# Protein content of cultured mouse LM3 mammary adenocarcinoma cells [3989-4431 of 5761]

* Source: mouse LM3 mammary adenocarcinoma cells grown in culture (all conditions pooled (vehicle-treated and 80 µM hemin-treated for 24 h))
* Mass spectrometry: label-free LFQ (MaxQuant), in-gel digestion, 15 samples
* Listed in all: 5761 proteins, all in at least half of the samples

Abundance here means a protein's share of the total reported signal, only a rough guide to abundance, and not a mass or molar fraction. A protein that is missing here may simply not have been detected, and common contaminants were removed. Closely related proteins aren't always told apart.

| Symbol | Name | Amount (ppm) |
| --- | --- | --- |
| Iqgap3 | IQ motif containing GTPase activating protein 3 | 8.1 |
| Chuk | Inhibitor of nuclear factor kappa-B kinase subunit alpha | 8.1 |
| Arvcf | Splicing regulator ARVCF | 8.1 |
| Jmy | Junction-mediating and -regulatory protein | 8.1 |
| Vasn | Vasorin | 8.1 |
| Mprip | Myosin phosphatase Rho-interacting protein | 8.1 |
| Pdk1 | [Pyruvate dehydrogenase (acetyl-transferring)] kinase isozyme 1, mitochondrial | 8.1 |
| Dhx33 | ATP-dependent RNA helicase DHX33 | 8.1 |
| Hmgcs1 | Hydroxymethylglutaryl-CoA synthase, cytoplasmic | 8.1 |
| Tapt1 | Transmembrane anterior posterior transformation protein 1 | 8.1 |
| Atad2 | ATPase family AAA domain-containing protein 2 | 8.1 |
| Mrpl18 | Large ribosomal subunit protein uL18m | 8.1 |
| Parp14 | Protein mono-ADP-ribosyltransferase PARP14 | 8.1 |
| Smap2 | Stromal membrane-associated protein 2 | 8.1 |
| Znf830 | Zinc finger protein 830 | 8.1 |
| Vps16 | Vacuolar protein sorting-associated protein 16 homolog | 8 |
| Phf3 | PHD finger protein 3 | 8 |
| Vps11 | Vacuolar protein sorting-associated protein 11 homolog | 8 |
| Riok1 | Serine/threonine-protein kinase RIO1 | 8 |
| Alg11 | GDP-Man:Man(3)GlcNAc(2)-PP-Dol alpha-1,2-mannosyltransferase | 8 |
| Nfyc | Nuclear transcription factor Y subunit gamma | 8 |
| Zswim8 | Zinc finger SWIM domain-containing protein 8 | 8 |
| Slfn9 | Schlafen family member 9 | 8 |
| Rufy3 | Protein RUFY3 | 8 |
| Tmem120a | Transmembrane protein 120A | 8 |
| Pla2g15 | Lysosomal phospholipase A and acyltransferase | 8 |
| Zfpl1 | Zinc finger protein-like 1 | 8 |
| Agpat1 | 1-acyl-sn-glycerol-3-phosphate acyltransferase alpha | 8 |
| Mrpl30 | Large ribosomal subunit protein uL30m | 8 |
| Stx8 | Syntaxin-8 | 8 |
| Tmem30a | Cell cycle control protein 50A | 8 |
| Haus4 | HAUS augmin-like complex subunit 4 | 8 |
| Qrich1 | Transcriptional regulator QRICH1 | 8 |
| Ndufaf6 | NADH dehydrogenase (ubiquinone) complex I, assembly factor 6 | 8 |
| Dyrk1a | Dual specificity tyrosine-phosphorylation-regulated kinase 1A | 8 |
| Selenof | Selenoprotein F | 7.9 |
| Hspa2 | Heat shock-related 70 kDa protein 2 | 7.9 |
| Lgals3bp | Galectin-3-binding protein | 7.9 |
| Gtf2a2 | Transcription initiation factor IIA subunit 2 | 7.9 |
| Slc33a1 | Acetyl-coenzyme A transporter 1 | 7.9 |
| Sh3bp2 | SH3 domain-binding protein 2 | 7.9 |
| Sbf1 | Myotubularin-related protein 5 | 7.9 |
| Csf1 | Macrophage colony-stimulating factor 1 | 7.9 |
| Parg | Poly(ADP-ribose) glycohydrolase | 7.9 |
| Axl | Tyrosine-protein kinase receptor UFO | 7.9 |
| Stk39 | STE20/SPS1-related proline-alanine-rich protein kinase | 7.9 |
| Malsu1 | Mitochondrial assembly of ribosomal large subunit protein 1 | 7.9 |
| Arhgap12 | Rho GTPase-activating protein 12 | 7.9 |
| Kank3 | KN motif and ankyrin repeat domain-containing protein 3 | 7.9 |
| Ppp1r9a | Neurabin-1 | 7.8 |
| Pym1 | Partner of Y14 and mago | 7.8 |
| Aasdhppt | L-aminoadipate-semialdehyde dehydrogenase-phosphopantetheinyl transferase | 7.8 |
| Runx1 | Runt-related transcription factor 1 | 7.8 |
| Dpy19l1 | Protein C-mannosyl-transferase DPY19L1 | 7.8 |
| Ssr3 | Translocon-associated protein subunit gamma | 7.8 |
| Spout1 | 28S rRNA (uridine-N(3))-methyltransferase | 7.8 |
| Ccdc59 | Thyroid transcription factor 1-associated protein 26 | 7.8 |
| Gatb | Glutamyl-tRNA(Gln) amidotransferase subunit B, mitochondrial | 7.8 |
| Tle3 | Transducin-like enhancer protein 3 | 7.8 |
| R3hdm1 | R3H domain containing 1 | 7.8 |
| Gcc1 | GRIP and coiled-coil domain-containing protein 1 | 7.7 |
| Lrch3 | DISP complex protein LRCH3 | 7.7 |
| Tex30 | Testis-expressed protein 30 | 7.7 |
| Derl2 | Derlin-2 | 7.7 |
| Abhd5 | 1-acylglycerol-3-phosphate O-acyltransferase ABHD5 | 7.7 |
| Cnnm3 | Metal transporter CNNM3 | 7.7 |
| Tram1 | Translocating chain-associated membrane protein 1 | 7.7 |
| Emc10 | ER membrane protein complex subunit 10 | 7.7 |
| Qrsl1 | Glutamyl-tRNA(Gln) amidotransferase subunit A, mitochondrial | 7.7 |
| Plau | Urokinase-type plasminogen activator | 7.7 |
| Ccdc91 | Coiled-coil domain-containing protein 91 | 7.7 |
| Rilpl1 | RILP-like protein 1 | 7.7 |
| Slc25a25 | Mitochondrial adenyl nucleotide antiporter SLC25A25 | 7.7 |
| Mta3 | Metastasis-associated protein MTA3 | 7.6 |
| Dus2 | tRNA-dihydrouridine(20) synthase [NAD(P)+]-like | 7.6 |
| Tbc1d9b | TBC1 domain family member 9B | 7.6 |
| Glce | D-glucuronyl C5-epimerase | 7.6 |
| Lrig1 | Leucine-rich repeats and immunoglobulin-like domains protein 1 | 7.6 |
| Msi2 | RNA-binding protein Musashi homolog 2 | 7.6 |
| Tyw1 | S-adenosyl-L-methionine-dependent tRNA 4-demethylwyosine synthase TYW1 | 7.6 |
| Txnrd3 | Thioredoxin reductase 3 | 7.6 |
| Phykpl | 5-phosphohydroxy-L-lysine phospho-lyase | 7.6 |
| Arln | Sarcoplasmic/endoplasmic reticulum calcium ATPase regulator ARLN | 7.6 |
| Gins4 | DNA replication complex GINS protein SLD5 | 7.5 |
| Casp7 | Caspase-7 | 7.5 |
| Vamp7 | Vesicle-associated membrane protein 7 | 7.5 |
| Ttc5 | Tetratricopeptide repeat protein 5 | 7.5 |
| Ube2d1 | Ubiquitin-conjugating enzyme E2 D1 | 7.5 |
| Sh3bp4 | SH3 domain-binding protein 4 | 7.5 |
| Dennd2d | DENN domain-containing protein 2D | 7.5 |
| Morf4l2 | Mortality factor 4-like protein 2 | 7.5 |
| Zdhhc5 | Palmitoyltransferase ZDHHC5 | 7.5 |
| Nadk2 | NAD kinase 2, mitochondrial | 7.5 |
| Msrb3 | Methionine-R-sulfoxide reductase B3, mitochondrial | 7.4 |
| Cbx4 | E3 SUMO-protein ligase CBX4 | 7.4 |
| Rab3ip | Rab-3A-interacting protein | 7.4 |
| Nudt19 | Acyl-coenzyme A diphosphatase NUDT19 | 7.4 |
| Itch | E3 ubiquitin-protein ligase Itchy | 7.4 |
| Tnip1 | TNFAIP3-interacting protein 1 | 7.4 |
| Map1lc3b | Microtubule-associated protein 1 light chain 3 beta | 7.4 |
| Mettl17 | Ribosome assembly protein METTL17, mitochondrial | 7.4 |
| Vps13a | Intermembrane lipid transfer protein VPS13A | 7.4 |
| Rngtt | mRNA-capping enzyme | 7.4 |
| Xylb | Xylulose kinase | 7.4 |
| Tbc1d23 | TBC1 domain family member 23 | 7.4 |
| Pcbd2 | Pterin-4-alpha-carbinolamine dehydratase 2 | 7.4 |
| Sfswap | Splicing factor, suppressor of white-apricot homolog | 7.3 |
| Gpaa1 | GPI-anchor transamidase component GPAA1 | 7.3 |
| Ccdc171 | Coiled-coil domain-containing protein 171 | 7.3 |
| Camsap3 | Calmodulin-regulated spectrin-associated protein 3 | 7.3 |
| Kank2 | KN motif and ankyrin repeat domain-containing protein 2 | 7.3 |
| Sdf4 | 45 kDa calcium-binding protein | 7.3 |
| Slc25a32 | Solute carrier family 25 member 32 | 7.3 |
| Serpinb9g | NK21B | 7.3 |
| Mrps33 | Small ribosomal subunit protein mS33 | 7.3 |
| Mtmr2 | Phosphatidylinositol-3,5-bisphosphate 3-phosphatase MTMR2 | 7.3 |
| Fpgs | Folylpolyglutamate synthase, mitochondrial | 7.3 |
| Nipsnap3b | Protein NipSnap homolog 3B | 7.3 |
| Cystm1 | Cysteine-rich and transmembrane domain-containing protein 1 | 7.3 |
| Med27 | Mediator of RNA polymerase II transcription subunit 27 | 7.3 |
| Nedd1 | Protein NEDD1 | 7.3 |
| Ptp4a2 | Protein tyrosine phosphatase type IVA 2 | 7.3 |
| Mfn1 | Mitofusin-1 | 7.3 |
| Rai1 | Retinoic acid-induced protein 1 | 7.3 |
| Rnf25 | E3 ubiquitin-protein ligase RNF25 | 7.2 |
| Wwc2 | Protein WWC2 | 7.2 |
| Optn | Optineurin | 7.2 |
| Ccz1 | Vacuolar fusion protein CCZ1 homolog | 7.2 |
| Mtnd1 | NADH-ubiquinone oxidoreductase chain 1 | 7.2 |
| Iqcb1 | IQ calmodulin-binding motif-containing protein 1 | 7.2 |
| Asrgl1 | Isoaspartyl peptidase/L-asparaginase | 7.2 |
| Nme7 | Nucleoside diphosphate kinase homolog 7 | 7.2 |
| Trappc6b | Trafficking protein particle complex subunit 6B | 7.2 |
| Kat6a | Histone acetyltransferase KAT6A | 7.2 |
| Coa3 | Cytochrome c oxidase assembly factor 3 homolog, mitochondrial | 7.2 |
| Slc7a6 | Y+L amino acid transporter 2 | 7.2 |
| Ppp1r12c | Protein phosphatase 1 regulatory subunit 12C | 7.2 |
| Nsd2 | Histone-lysine N-methyltransferase NSD2 | 7.2 |
| Gcfc2 | Intron Large complex component GCFC2 | 7.2 |
| Nipbl | Nipped-B-like protein | 7.2 |
| Prmt7 | Protein arginine N-methyltransferase 7 | 7.2 |
| Eps8l1 | Epidermal growth factor receptor kinase substrate 8-like protein 1 | 7.1 |
| Rdh10 | Retinol dehydrogenase 10 | 7.1 |
| Supt20h | Transcription factor SPT20 homolog | 7.1 |
| Nsun4 | 5-cytosine rRNA methyltransferase NSUN4 | 7.1 |
| Ccdc51 | Mitochondrial potassium channel | 7.1 |
| Mmab | Corrinoid adenosyltransferase MMAB | 7.1 |
| Ints12 | Integrator complex subunit 12 | 7.1 |
| Oscp1 | Protein OSCP1 | 7.1 |
| Syne1 | Nesprin-1 | 7.1 |
| Vcpkmt | Protein N-lysine methyltransferase METTL21D | 7.1 |
| Pggt1b | Geranylgeranyl transferase type-1 subunit beta | 7.1 |
| Pus3 | tRNA pseudouridine(38/39) synthase | 7.1 |
| Dnaja4 | DnaJ homolog subfamily A member 4 | 7.1 |
| Rab22a | Ras-related protein Rab-22A | 7 |
| Yipf3 | Protein YIPF3 | 7 |
| Pan3 | PAN2-PAN3 deadenylation complex subunit Pan3 | 7 |
| Ptpn13 | Tyrosine-protein phosphatase non-receptor type 13 | 7 |
| Eogt | EGF domain-specific O-linked N-acetylglucosamine transferase | 7 |
| Dph6 | Diphthine--ammonia ligase | 7 |
| Mtrr | Methionine synthase reductase | 7 |
| Rab24 | Ras-related protein Rab-24 | 7 |
| Nkap/Nkapl | NF-kappa-B-activating protein | 7 |
| Nkrf | NF-kappa-B-repressing factor | 7 |
| Gnpda2 | Glucosamine-6-phosphate deaminase 2 | 7 |
| Arhgap10 | Rho GTPase-activating protein 10 | 6.9 |
| Mlh1 | DNA mismatch repair protein Mlh1 | 6.9 |
| Ect2 | Protein ECT2 | 6.9 |
| Zzef1 | Zinc finger ZZ-type and EF-hand domain-containing protein 1 | 6.9 |
| Baiap2l1 | BAR/IMD domain-containing adapter protein 2-like 1 | 6.9 |
| Ptgs2 | Prostaglandin G/H synthase 2 | 6.9 |
| Terf2 | Telomeric repeat-binding factor 2 | 6.9 |
| Sirt7 | NAD-dependent protein deacetylase sirtuin-7 | 6.9 |
| Parp10 | Protein mono-ADP-ribosyltransferase PARP10 | 6.9 |
| Uevld | Ubiquitin-conjugating enzyme E2 variant 3 | 6.9 |
| Runx2 | Runt-related transcription factor 2 | 6.9 |
| Cavin3 | Caveolae-associated protein 3 | 6.9 |
| Lman2l | VIP36-like protein | 6.9 |
| Ddrgk1 | DDRGK domain-containing protein 1 | 6.9 |
| Bag1 | BAG family molecular chaperone regulator 1 | 6.9 |
| Col12a1 | Collagen alpha-1(XII) chain | 6.9 |
| Fnbp4 | Formin-binding protein 4 | 6.8 |
| Tacc3 | Transforming acidic coiled-coil-containing protein 3 | 6.8 |
| Moxd1 | DBH-like monooxygenase protein 1 | 6.8 |
| Mapkapk2 | MAP kinase-activated protein kinase 2 | 6.8 |
| Tent4b | Terminal nucleotidyltransferase 4B | 6.8 |
| Vps37c | Vacuolar protein sorting-associated protein 37C | 6.8 |
| Chm | Rab proteins geranylgeranyltransferase component A 1 | 6.8 |
| Micu1 | Calcium uptake protein 1, mitochondrial | 6.8 |
| Pex1 | Peroxisomal ATPase PEX1 | 6.8 |
| Tfe3 | Transcription factor E3 | 6.8 |
| Thoc7 | THO complex subunit 7 homolog | 6.8 |
| Exoc6 | Exocyst complex component 6 | 6.8 |
| Macc1 | Metastasis-associated in colon cancer protein 1 | 6.8 |
| Lonp2 | Lon protease homolog 2, peroxisomal | 6.8 |
| Znhit6 | Box C/D snoRNA protein 1 | 6.8 |
| Ncapg2 | Condensin-2 complex subunit G2 | 6.8 |
| Vma22 | Vacuolar ATPase assembly protein VMA22 | 6.8 |
| Mon1b | Vacuolar fusion protein MON1 homolog B | 6.8 |
| Adissp | Adipose-secreted signaling protein | 6.7 |
| Lipa | Lysosomal acid lipase/cholesteryl ester hydrolase | 6.7 |
| Mapk12 | Mitogen-activated protein kinase 12 | 6.7 |
| Ckap2 | Cytoskeleton-associated protein 2 | 6.7 |
| Dck | Deoxycytidine kinase | 6.7 |
| Helz | Probable helicase with zinc finger domain | 6.7 |
| Ehmt1 | Histone-lysine N-methyltransferase EHMT1 | 6.7 |
| Eepd1 | Endonuclease/exonuclease/phosphatase family domain-containing protein 1 | 6.7 |
| Arpin | Arpin | 6.7 |
| Becn1 | Beclin-1 | 6.7 |
| Ramac | RNA guanine-N7 methyltransferase activating subunit | 6.7 |
| Smyd3 | Histone-lysine N-methyltransferase SMYD3 | 6.7 |
| Vps33a | Vacuolar protein sorting-associated protein 33A | 6.7 |
| Mphosph6 | M-phase phosphoprotein 6 | 6.7 |
| Gemin7 | Gem-associated protein 7 | 6.7 |
| Pdcl | Phosducin-like protein | 6.6 |
| Atg2b | Autophagy-related protein 2 homolog B | 6.6 |
| Arsb | Arylsulfatase B | 6.6 |
| Orc4 | Origin recognition complex subunit 4 | 6.6 |
| Tom1l1 | TOM1-like protein 1 | 6.6 |
| Pomp | Proteasome maturation protein | 6.6 |
| Lzts2 | Leucine zipper putative tumor suppressor 2 | 6.6 |
| Pdzd11 | PDZ domain-containing protein 11 | 6.6 |
| Entpd3 | Ectonucleoside triphosphate diphosphohydrolase 3 | 6.6 |
| Ctnnal1 | Alpha-catulin | 6.6 |
| Yipf4 | Protein YIPF4 | 6.6 |
| Gpatch4 | G patch domain-containing protein 4 | 6.6 |
| Cd99l2 | CD99 antigen-like protein 2 | 6.6 |
| Ptpre | Receptor-type tyrosine-protein phosphatase epsilon | 6.6 |
| Jund | Transcription factor JunD | 6.5 |
| Tp53bp2 | Apoptosis-stimulating of p53 protein 2 | 6.5 |
| Trir | Telomerase RNA component interacting RNase | 6.5 |
| Acap2 | Arf-GAP with coiled-coil, ANK repeat and PH domain-containing protein 2 | 6.5 |
| Ech1 | Delta(3,5)-Delta(2,4)-dienoyl-CoA isomerase, mitochondrial | 6.5 |
| Mapk8 | Mitogen-activated protein kinase 8 | 6.5 |
| Pik3ap1 | Phosphoinositide 3-kinase adapter protein 1 | 6.5 |
| Uap1 | UDP-N-acetylhexosamine pyrophosphorylase | 6.5 |
| Neu1 | Sialidase-1 | 6.5 |
| Acsl1 | Long-chain-fatty-acid--CoA ligase 1 | 6.5 |
| Hikeshi | Protein Hikeshi | 6.5 |
| Serpinb9b | R86 | 6.5 |
| Ndufaf4 | NADH dehydrogenase [ubiquinone] 1 alpha subcomplex assembly factor 4 | 6.5 |
| Rnf11 | RING finger protein 11 | 6.5 |
| Ttc4 | Tetratricopeptide repeat protein 4 | 6.5 |
| Polr2l | DNA-directed RNA polymerases I, II, and III subunit RPABC5 | 6.5 |
| Chaf1a | Chromatin assembly factor 1 subunit A | 6.5 |
| Lias | Lipoyl synthase, mitochondrial | 6.5 |
| Tma7 | Translation machinery-associated protein 7 | 6.5 |
| Arhgap8 | Rho GTPase-activating protein 8 | 6.5 |
| Akap10 | A-kinase anchor protein 10, mitochondrial | 6.5 |
| Plekhf1 | Pleckstrin homology domain-containing family F member 1 | 6.5 |
| Shpk | Sedoheptulokinase | 6.5 |
| Zyg11b | Protein zyg-11 homolog B | 6.4 |
| Ypel5 | Protein yippee-like 5 | 6.4 |
| Zfp36l2 | mRNA decay activator protein ZFP36L2 | 6.4 |
| Phf10 | PHD finger protein 10 | 6.4 |
| Ints14 | Integrator complex subunit 14 | 6.4 |
| Ralbp1 | RalA-binding protein 1 | 6.4 |
| Lipt1 | Lipoyl amidotransferase LIPT1, mitochondrial | 6.4 |
| Mknk1 | MAP kinase-interacting serine/threonine-protein kinase 1 | 6.4 |
| Ttpal | Alpha-tocopherol transfer protein-like | 6.4 |
| Tbp | TATA-box-binding protein | 6.4 |
| Whr1 | Winged helix repair factor 1 | 6.4 |
| Rbm5 | RNA-binding protein 5 | 6.4 |
| Urm1 | Ubiquitin-related modifier 1 | 6.4 |
| Mrtfa | Myocardin-related transcription factor A | 6.4 |
| Mdp1 | Magnesium-dependent phosphatase 1 | 6.4 |
| Ints11 | Integrator complex subunit 11 | 6.4 |
| Wdfy4 | WD repeat- and FYVE domain-containing protein 4 | 6.4 |
| Lyrm4 | LYR motif-containing protein 4 | 6.4 |
| Fat3 | Protocadherin Fat 3 | 6.3 |
| Maea | E3 ubiquitin-protein transferase MAEA | 6.3 |
| Rhbdd1 | Rhomboid-related protein 4 | 6.3 |
| Sypl1 | Synaptophysin-like protein 1 | 6.3 |
| Cog8 | Conserved oligomeric Golgi complex subunit 8 | 6.3 |
| Tbc1d2 | TBC1 domain family member 2A | 6.3 |
| Atr | Serine/threonine-protein kinase ATR | 6.3 |
| Zmym4 | Zinc finger MYM-type protein 4 | 6.3 |
| Vti1a | Vesicle transport through interaction with t-SNAREs homolog 1A | 6.3 |
| Atp6v0a2 | V-type proton ATPase 116 kDa subunit a 2 | 6.3 |
| Myadm | Myeloid-associated differentiation marker | 6.3 |
| Kifap3 | Kinesin-associated protein 3 | 6.3 |
| Naa38 | N-alpha-acetyltransferase 38, NatC auxiliary subunit | 6.3 |
| Tubgcp4 | Gamma-tubulin complex component 4 | 6.3 |
| Hebp2 | Heme-binding protein 2 | 6.3 |
| Anapc2 | Anaphase-promoting complex subunit 2 | 6.3 |
| Rint1 | RAD50-interacting protein 1 | 6.3 |
| Taf6l | TAF6-like RNA polymerase II p300/CBP-associated factor-associated factor 65 kDa subunit 6L | 6.3 |
| Khdc4 | KH homology domain-containing protein 4 | 6.3 |
| Cadm4 | Cell adhesion molecule 4 | 6.2 |
| Plscr3 | Phospholipid scramblase 3 | 6.2 |
| Rbm4 | RNA-binding protein 4 | 6.2 |
| Unkl | Putative E3 ubiquitin-protein ligase UNKL | 6.2 |
| Tprkb | EKC/KEOPS complex subunit Tprkb | 6.2 |
| Fam234a | Protein FAM234A | 6.2 |
| Ptpn21 | Tyrosine-protein phosphatase non-receptor type 21 | 6.2 |
| Mpdu1 | Mannose-P-dolichol utilization defect 1 protein | 6.2 |
| Celsr1 | Cadherin EGF LAG seven-pass G-type receptor 1 | 6.2 |
| Eml2 | Echinoderm microtubule-associated protein-like 2 | 6.2 |
| Ube2g2 | Ubiquitin-conjugating enzyme E2 G2 | 6.2 |
| Osbpl8 | Oxysterol-binding protein-related protein 8 | 6.2 |
| Cnot4 | CCR4-NOT transcription complex subunit 4 | 6.2 |
| Steep1 | STING ER exit protein | 6.2 |
| Pacs1 | Phosphofurin acidic cluster sorting protein 1 | 6.2 |
| Nt5c3a | Cytosolic 5'-nucleotidase 3A | 6.2 |
| Slc35b2 | Adenosine 3'-phospho 5'-phosphosulfate transporter 1 | 6.2 |
| Retreg3 | Reticulophagy regulator 3 | 6.2 |
| Rhbdf2 | Inactive rhomboid protein 2 | 6.1 |
| Snrnp27 | U4/U6.U5 small nuclear ribonucleoprotein 27 kDa protein | 6.1 |
| Pithd1 | PITH domain-containing protein 1 | 6.1 |
| Ube2a | Ubiquitin-conjugating enzyme E2 A | 6.1 |
| Depdc7 | DEP domain-containing protein 7 | 6.1 |
| Cdh3 | Cadherin-3 | 6.1 |
| Marf1 | Meiosis regulator and mRNA stability factor 1 | 6.1 |
| Pex19 | Peroxisomal biogenesis factor 19 | 6.1 |
| Cox20 | Cytochrome c oxidase assembly protein COX20, mitochondrial | 6.1 |
| Lamtor5 | Ragulator complex protein LAMTOR5 | 6.1 |
| Dgcr8 | Microprocessor complex subunit DGCR8 | 6.1 |
| Gemin8 | Gem-associated protein 8 | 6.1 |
| Msmo1 | Methylsterol monooxygenase 1 | 6.1 |
| Top3b | DNA topoisomerase 3-beta-1 | 6 |
| Mcrip2 | MAPK regulated corepressor interacting protein 2 | 6 |
| Cdkn1b | Cyclin-dependent kinase inhibitor 1B | 6 |
| Camlg | Guided entry of tail-anchored proteins factor CAMLG | 6 |
| Hirip3 | HIRA-interacting protein 3 | 6 |
| Cep170 | Centrosomal protein of 170 kDa | 6 |
| Ints10 | Integrator complex subunit 10 | 6 |
| Cd276 | CD276 antigen | 6 |
| Diablo | Diablo IAP-binding mitochondrial protein | 6 |
| Mcl1 | Induced myeloid leukemia cell differentiation protein Mcl-1 homolog | 6 |
| Dtymk | Thymidylate kinase | 6 |
| Rcor1 | REST corepressor 1 | 6 |
| Chmp6 | Charged multivesicular body protein 6 | 6 |
| Rxrb | Retinoic acid receptor RXR-beta | 6 |
| Tada1 | Transcriptional adapter 1 | 6 |
| Pusl1 | tRNA pseudouridine synthase-like 1 | 6 |
| Usp32 | Ubiquitin carboxyl-terminal hydrolase 32 | 6 |
| Slc6a9 | Sodium- and chloride-dependent glycine transporter 1 | 6 |
| Hmg20a | High mobility group protein 20A | 6 |
| Ndufb7 | NADH dehydrogenase [ubiquinone] 1 beta subcomplex subunit 7 | 5.9 |
| Mcfd2 | Multiple coagulation factor deficiency protein 2 homolog | 5.9 |
| Apbb2 | Amyloid beta precursor protein binding family B member 2 | 5.9 |
| Nubp1 | Cytosolic Fe-S cluster assembly factor NUBP1 | 5.9 |
| Sphk2 | Sphingosine kinase 2 | 5.9 |
| Rc3h1 | Roquin-1 | 5.9 |
| Surf2 | Surfeit locus protein 2 | 5.9 |
| Tmem87a | Transmembrane protein 87A | 5.9 |
| Senp1 | Sentrin-specific protease 1 | 5.9 |
| Ldlrap1 | Low density lipoprotein receptor adapter protein 1 | 5.9 |
| Cep350 | Centrosome-associated protein 350 | 5.9 |
| Spast | Spastin | 5.9 |
| Pex3 | Peroxisomal biogenesis factor 3 | 5.9 |
| B4galt1 | Beta-1,4-galactosyltransferase 1 | 5.8 |
| Hyal2 | Hyaluronidase-2 | 5.8 |
| E2f4 | Transcription factor E2F4 | 5.8 |
| Csnk1g1 | Casein kinase I isoform gamma-1 | 5.8 |
| Dennd2b | DENN domain-containing protein 2B | 5.8 |
| Q91WD4 | UPF0415 protein C7orf25 homolog | 5.8 |
| Cog3 | Conserved oligomeric Golgi complex subunit 3 | 5.8 |
| Cog1 | Conserved oligomeric Golgi complex subunit 1 | 5.8 |
| Rrp36 | Ribosomal RNA processing protein 36 homolog | 5.8 |
| Spin1 | Spindlin-1 | 5.7 |
| Tap2 | Antigen peptide transporter 2 | 5.7 |
| Mtmr3 | Phosphatidylinositol-3,5-bisphosphate 3-phosphatase MTMR3 | 5.7 |
| Ankrd22 | Ankyrin repeat domain-containing protein 22 | 5.7 |
| Rnaseh2c | Ribonuclease H2 subunit C | 5.7 |
| Zfp384 | Zinc finger protein 384 | 5.7 |
| Bcl2l15 | Bcl-2-like protein 15 | 5.7 |
| Wdr45b | WD repeat domain phosphoinositide-interacting protein 3 | 5.7 |
| Coq8b | Atypical kinase COQ8B, mitochondrial | 5.7 |
| Usp28 | Ubiquitin carboxyl-terminal hydrolase 28 | 5.7 |
| Pip4p2 | Type 2 phosphatidylinositol 4,5-bisphosphate 4-phosphatase | 5.7 |
| Uaca | Uveal autoantigen with coiled-coil domains and ankyrin repeats | 5.7 |
| Fam177a1 | Protein FAM177A1 | 5.7 |
| Kdm4a | Lysine-specific demethylase 4A | 5.7 |
| Ckb | Creatine kinase B-type | 5.7 |
| Pten | Phosphatidylinositol 3,4,5-trisphosphate 3-phosphatase and dual-specificity protein phosphatase PTEN | 5.7 |
| Dr1 | Protein Dr1 | 5.7 |
| Pdrg1 | p53 and DNA damage-regulated protein 1 | 5.7 |
| Katna1 | Katanin p60 ATPase-containing subunit A1 | 5.7 |
| Ate1 | Arginyl-tRNA--protein transferase 1 | 5.7 |
| Fam120c | Constitutive coactivator of PPAR-gamma-like protein 2 | 5.7 |
| Cryab | Alpha-crystallin B chain | 5.7 |
| Dnajb4 | DnaJ homolog subfamily B member 4 | 5.6 |
| Smug1 | Single-strand selective monofunctional uracil DNA glycosylase | 5.6 |
| Ston1 | Stonin-1 | 5.6 |
| Smn1 | Survival motor neuron protein | 5.6 |
| Q8C3W1 | Uncharacterized protein C1orf198 homolog | 5.6 |
| Gripap1 | GRIP1-associated protein 1 | 5.6 |
| Kif15 | Kinesin-like protein KIF15 | 5.6 |
| Cacul1 | CDK2-associated and cullin domain-containing protein 1 | 5.6 |
| Trp53rka | non-specific serine/threonine protein kinase | 5.6 |
| Fbxl18 | F-box and leucine-rich repeat protein 18 | 5.6 |
| Vps18 | Vacuolar protein sorting-associated protein 18 homolog | 5.6 |
| Plekha5 | Pleckstrin homology domain containing, family A member 5 | 5.6 |
| Vps33b | Vacuolar protein sorting-associated protein 33B | 5.6 |
| Trappc11 | Trafficking protein particle complex subunit 11 | 5.6 |
| Med18 | Mediator of RNA polymerase II transcription subunit 18 | 5.6 |
| Smc1b | Structural maintenance of chromosomes protein 1B | 5.6 |
| Unk | RING finger protein unkempt homolog | 5.6 |
| Atad2b | ATPase family, AAA domain containing 2B | 5.6 |
| Tbpl1 | TATA box-binding protein-like 1 | 5.6 |
| Pak3 | Serine/threonine-protein kinase PAK 3 | 5.6 |
| Mgat4b | Alpha-1,3-mannosyl-glycoprotein 4-beta-N-acetylglucosaminyltransferase B | 5.5 |
| Reep3 | Receptor expression-enhancing protein 3 | 5.5 |
| Commd5 | COMM domain-containing protein 5 | 5.5 |
| Tor1a | Torsin-1A | 5.5 |
| Ptcd2 | Pentatricopeptide repeat-containing protein 2, mitochondrial | 5.5 |
| Grhl2 | Grainyhead-like protein 2 homolog | 5.5 |
| Hmgxb4 | High mobility group protein 2-like 1 | 5.5 |
| Enpp4 | Bis(5'-adenosyl)-triphosphatase enpp4 | 5.5 |
| Fars2 | Phenylalanine--tRNA ligase, mitochondrial | 5.5 |
| Ptrh1 | Probable peptidyl-tRNA hydrolase | 5.5 |
| Lratd2 | LRAT domain containing 1 | 5.5 |
| Foxk2 | Forkhead box protein K2 | 5.5 |
| Phka1 | Phosphorylase b kinase regulatory subunit alpha, skeletal muscle isoform | 5.5 |
| Zfhx3 | Zinc finger homeobox protein 3 | 5.5 |
| Fcf1 | rRNA-processing protein FCF1 homolog | 5.5 |
| Spen | Msx2-interacting protein | 5.5 |
| Ccdc25 | Coiled-coil domain-containing protein 25 | 5.5 |
| Higd2a | HIG1 domain family member 2A | 5.4 |
| Gng12 | Guanine nucleotide-binding protein G(I)/G(S)/G(O) subunit gamma-12 | 5.4 |
| Arih2 | E3 ubiquitin-protein ligase ARIH2 | 5.4 |
| Cpsf4 | Cleavage and polyadenylation specificity factor subunit 4 | 5.4 |
| Ndufa3 | NADH dehydrogenase [ubiquinone] 1 alpha subcomplex subunit 3 | 5.4 |
| Angel2 | Protein angel homolog 2 | 5.4 |
| Med11 | Mediator of RNA polymerase II transcription subunit 11 | 5.4 |
| Bod1l | Biorientation of chromosomes in cell division protein 1-like 1 | 5.4 |
| Pank4 | 4'-phosphopantetheine phosphatase | 5.4 |
| Orc3 | Origin recognition complex subunit 3 | 5.4 |
| Atxn3 | Ataxin-3 | 5.4 |
| Camsap1 | Calmodulin-regulated spectrin-associated protein 1 | 5.3 |
| Dnajc16 | DnaJ homolog subfamily C member 16 | 5.3 |
| Ift81 | Intraflagellar transport protein 81 homolog | 5.3 |
| Rnaseh2b | Ribonuclease H2 subunit B | 5.3 |
| Pomgnt2 | Protein O-linked-mannose beta-1,4-N-acetylglucosaminyltransferase 2 | 5.3 |
| Nars2 | Asparaginyl-tRNA synthetase | 5.3 |
| Fam185a | Protein FAM185A | 5.3 |
| Pphln1 | Periphilin-1 | 5.3 |
| Spryd7 | SPRY domain-containing protein 7 | 5.3 |
| Ube2g1 | Ubiquitin-conjugating enzyme E2 G1 | 5.3 |
| Pitpnm1 | Membrane-associated phosphatidylinositol transfer protein 1 | 5.3 |
| Csrp2 | Cysteine and glycine-rich protein 2 | 5.3 |
| Src | Proto-oncogene tyrosine-protein kinase Src | 5.3 |